**Small molecules in raw Imperator carrot root (Daucus carota)**

Imperator carrots bought at grocery stores were rinsed, cut into small pieces, freeze-dried and ground, and the powder was profiled by reverse-phase liquid chromatography–mass spectrometry in negative ion mode. This mode mainly captures acidic and phenolic metabolites, fatty acids and some sugars and lipids.

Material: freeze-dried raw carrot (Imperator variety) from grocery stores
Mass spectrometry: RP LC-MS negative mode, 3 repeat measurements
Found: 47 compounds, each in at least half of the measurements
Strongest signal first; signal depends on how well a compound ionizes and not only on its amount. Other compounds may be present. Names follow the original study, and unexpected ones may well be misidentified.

rank	name	detected_in
1	Citric acid	3/3
2	Aconitic acid	3/3
3	Linoleic acid	3/3
4	1-Kestose	3/3
5	Feruloylquinic acid	3/3
6	Pyruvic acid	3/3
7	Coumaroylquinic acid	3/3
8	Pantothenic acid	3/3
9	3-Hydroxydecanoic acid	3/3
10	FA 18:3	3/3
11	Gentisic acid 5-glucoside	3/3
12	FA 14:2 (tentative)	3/3
13	FA 7:0	3/3
14	Uridine	2/3
15	Digalactosylglycerol (tentative)	3/3
16	Jasmonic acid	3/3
17	FA 12:2 (tentative)	3/3
18	Salicylate glucoside	3/3
19	Galactosylglycerol	3/3
20	4-Hydroxyphenylpyruvic acid	3/3
21	Ferulic acid	3/3
22	4-Hydroxybenzoic acid	3/3
23	Glycerol	3/3
24	FA 16:2	3/3
25	Coniferin	3/3
26	N-Acetylmethionine	3/3
27	FA 16:3	3/3
28	NAD+	2/3
29	DGMG 18:2 (tentative)	3/3
30	Phenylpyruvic acid	2/3
31	MGMG 18:2 (tentative)	2/3
32	FA 20:2	3/3
33	LPG 16:0 (tentative)	3/3
34	Phosphoethanolamine	2/3
35	Inosine	2/3
36	LPA 18:2 (tentative)	3/3
37	DGMG 16:0 (tentative)	2/3
38	N-Acetylphenylalanine	3/3
39	Xanthosine	3/3
40	3-Methyl-2-oxopentanoic acid	2/3
41	FA 22:1	3/3
42	Pantoic acid	2/3
43	N6-Carbamoylthreonyladenosine	3/3
44	N-Acetylisoleucine	2/3
45	3-(3-Amino-3-carboxypropyl)uridine (tentative)	3/3
46	3-Hydroxysebacic acid	2/3
47	2-Hydroxynervonic acid (tentative)	2/3

Alongside citric acid, the fructan trisaccharide 1-kestose and the hydroxycinnamoyl quinic acids feruloylquinic and coumaroylquinic acid stand out, the latter being well-known carrot phenolics related to chlorogenic acid. Linoleic acid and other free fatty acids are also prominent.